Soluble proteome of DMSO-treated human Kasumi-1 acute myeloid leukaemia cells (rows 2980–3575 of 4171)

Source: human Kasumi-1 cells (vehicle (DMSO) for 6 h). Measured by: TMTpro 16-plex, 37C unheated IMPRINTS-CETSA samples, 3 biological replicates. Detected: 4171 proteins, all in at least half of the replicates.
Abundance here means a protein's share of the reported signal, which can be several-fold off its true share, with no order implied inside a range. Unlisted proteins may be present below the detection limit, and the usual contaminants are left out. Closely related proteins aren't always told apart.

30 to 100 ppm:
ABRAXAS1; ACP6; ACSL1; AKT1S1; ANAPC4; ANAPC5; ANAPC7; ANKRD52; AP3M1; ARHGAP27; ARHGAP9; ARID4B; ARMC1; ASF1A; B2M; B3GNTL1; BAZ1B; BBX; BCL7B; BDH2; BIN1; BLOC1S3; BLOC1S5; BROX; BSDC1; C19orf53; C1QTNF4.
C2orf49; CALCOCO2; CAMKK2; CARD9; CCDC137; CCDC86; CCNY; CCZ1B; CD2BP2; CD33; CD99; CDYL; CEBPE; CEBPZ; CENPS; CHAF1A; CHCHD4; CHCHD5; CHLSN; CHML; CHMP2B; CHUK; CLCC1; CMC2; CMC4; COG2; COIL.
COMMD10; CPSF4; CRELD2; CRNKL1; CRYL1; CTBP1; CWC25; CXorf38; DAB2; DAGLB; DCAF6; DDHD2; DDT; DDX55; DENND1A; DHX37; DHX8; DNAAF5; DNAJA3; DNAJB4; DNASE2; DOT1L; DPH2; DSCC1; DSG2; E2F4; EEF1AKMT2.
EEF2K; ELF1; ELF2; ELMO2; ELP3; EMD; FASTKD5; FCHSD2; FGGY; FN3K; FRYL; FSD1; GABARAPL2; GALNT2; GEMIN2; GGPS1; GINS4; GLG1; GMPPA; GNL2; GNL3L; GON7; GRPEL2; H1-2; HAUS4; HDAC4; HDDC2.
HERC1; HMG20A; HPCA; HRAS; HSPA13; ICA1; IFT27; INPP4A; IRF3; ITPK1; KGD4; KHDC4; KIN; KIT; LAMTOR3; LAMTOR5; LGALS3BP; LPCAT2; LRCH4; LRRFIP2; LSM1; MAP3K4; MAP7D1; MAPK9; MECR; MED18; MED23.
MEN1; MINPP1; MIS12; MLST8; MORF4L1; MPHOSPH8; MRPL17; MRPL45; MRPL49; MRPS10; MRPS2; MRPS23; MRPS25; MRPS7; MRTFB; MSL1; MSTO1; MYLK; MYO1F; NAPG; NCAPG2; NDUFAF3; NISCH; NMNAT3; NOA1; NOL6; NOP16.
NPEPL1; NT5C; NT5C3A; NUDT1; NUDT19; OARD1; OSBPL11; PACSIN3; PANK4; PAPSS2; PARP10; PAWR; PAXIP1; PCIF1; PHAX; PIBF1; PIKFYVE; PIP4K2B; PIP5K1C; PNO1; POFUT1; POLR1E; POLR1G; POLR2J; POLRMT; POM121C; PPFIBP1.
PPIG; PPP2R2D; PPP3CC; PRCP; PREPL; PSMB10; PSMC3IP; PTPRC; PTPRE; PUS7L; PYCR3; RABGAP1L; RABGEF1; RBM12B; RBM19; RECQL4; RFX5; RIDA; RNF25; RPE; RPRD1A; RRP15; RTN4; RUNX1T1; RWDD4; S100P; SDF4.
SDHAF4; SEPTIN8; SETD2; SKAP2; SLBP; SMAD1; SMAD2; SMAP2; SMNDC1; SNTB1; SNX17; SPARC; SRFBP1; SSH2; SSU72; STAMBP; STAT2; STRN4; STYXL2; TAF4; TAF6; TAOK1; TBC1D1; TBKBP1; TCEAL1; TCF20; TESC.
TGOLN2; THG1L; TLE4; TM9SF4; TMED4; TNRC6B; TOR1AIP2; TRAF6; TRAPPC9; TRMT61B; TRUB1; TSC1; TSEN54; TTC4; TTI1; UAP1L1; UBE2S; UBXN4; UHRF1; UNC119B; UQCRFS1P1; USP13; USP8; UTP15; UTP6; VPS45; WDR4.
XRCC4; XYLB; YDJC; YES1; ZC3HAV1L; ZDHHC5; ZFAND1; ZHX3; ZNF217; ZNF318; ZNHIT2.

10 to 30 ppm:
A0A0B4J2A0 (Sedoheptulokinase); AAK1; AAR2; AATF; ABI1; ACBD6; AFG2A; AKAP17A; ANXA7; ARFGEF1; ARHGEF12; ARID4A; ARMCX3; ARMH3; ATP2A2; ATP5PF; ATR; AVEN; BACH1; BCAS2; BCORL1; BRIX1; BUD13; C11orf68; C12orf57; C3orf38.
CAMSAP1; CAPN15; CAPN7; CARMIL2; CCDC134; CDC40; CDK5RAP3; CEP97; CHD1; CHD8; CHMP2A; CHURC1; CIAO2B; CKAP2; COG7; COMMD6; COMT; COQ5; CPNE2; CPNE7; CST3; CWF19L2; CYHR1; DAPK3; DCP1B; DCUN1D5.
DDX52; DGKA; DHTKD1; DIMT1; DIS3L; DNAJB6; DNM3; DPH6; DXO; EDC3; EGFL7; ELP4; EPM2AIP1; ERI1; EXOSC4; EXOSC5; FAM117B; FAM91A1; FARS2; FASTKD2; FBXO3; FBXW9; FDXR; FERMT1; FHIT; FMR1.
FTSJ1; FXN; G3BP2; GBA1; GCC1; GCOM1; GFPT2; GIPC1; GLTP; GNAI3; GNAS; GNB1; GNB1L; GPATCH8; GPN3; GSTM2; GTF2H1; GYG1; H2BC18; HAUS3; HAUS8; HIF1AN; HLA-A; HLA-B; HS1BP3; HSCB.
HTRA2; IBA57; ICAM1; IDH3G; IDUA; IL18; ILRUN; IMP3; IMPACT; ING1; INPP5B; INTS2; INTS4; INTS7; IREB2; IRF5; ISY1; JCAD; K7ESF4 (Uncharacterized protein); KBTBD11; KBTBD8; KIF20A; KIF23; L2HGDH; LDB1; LENG8.
LIG3; LIMA1; LIX1L; M0QZ92 (SEC7 domain-containing protein); M6PR; MAP4K5; MAPK12; MBTD1; MED14; MED6; MIPEP; MKRN2; MMS22L; MPHOSPH10; MPRIP; MROH1; MRPL18; MRPL2; MRPL22; MRPL44; MRPL58; MRPS26; MSH3; MTA3; MTCL2; MTM1.
MTMR3; NAA30; NAA35; NAGLU; NANP; NCAPD3; NCOA6; NDRG1; NDUFV2; NFX1; NFYB; NFYC; NGDN; NOCT; NOL4L; NOP10; NSMCE2; NSUN4; NSUN5; NUDT4; NUP35; OCRL; ORC6; PAFAH1B2; PDK3; PDLIM7.
PDRG1; PGGT1B; PHF14; PHF21A; PHLPP1; PI4KB; PIAS1; PIK3C2A; PIR; PITPNA; PLBD2; PLS1; PLXDC2; PMM2; PMS2; POLE4; PPOX; PRC1; PRCC; PRKCA; PRKD2; PRKRIP1; PRMT7; PRPF18; PRPF38B; PRR14L.
PRUNE1; PSMF1; PTPRA; QTRT2; RAB11FIP1; RAB34; RAB5B; RABGAP1; RAD54L2; RASA1; RASAL3; RBM15B; RBM33; RBM42; RBMXL1; RCL1; RFTN1; RIPOR1; RNASEH2C; RNF14; RPP25L; RPP38; RRAGC; RSBN1L; RUFY3; RUNX1.
SCRN3; SCYL1; SDCCAG8; SEC24A; SENP6; SETD7; SETMAR; SGO2; SH2D4A; SH3BP5L; SIRT3; SKA3; SLC16A3; SLC38A10; SLU7; SLX9; SMG7; SNX18; SORL1; SPAST; SPINDOC; SQSTM1; SRPRB; SRSF4; STAU2; STEEP1.
STX12; STX18; STXBP5; SYAP1; TANK; TARBP1; TBC1D17; TBL3; TCEAL4; TCP11L1; TFB1M; TFCP2; THADA; TMIGD2; TMOD2; TMX3; TOR1B; TP53I3; TRADD; TRAPPC11; TRMT11; TSC22D2; TSEN2; TTI2; TTN; TUBA1C.
UBE2J1; UBE4A; UCKL1; UNG; URB1; USP34; UTP3; VAMP3; VIPAS39; VPS41; VPS53; VPS72; VTI1B; WDR43; WDR91; WIZ; YJU2; YRDC; ZBTB44; ZC3H7A; ZC4H2; ZFAND5; ZFC3H1; ZFYVE16; ZNF281; ZNF451.
ZNF830; ZWILCH; ZZZ3.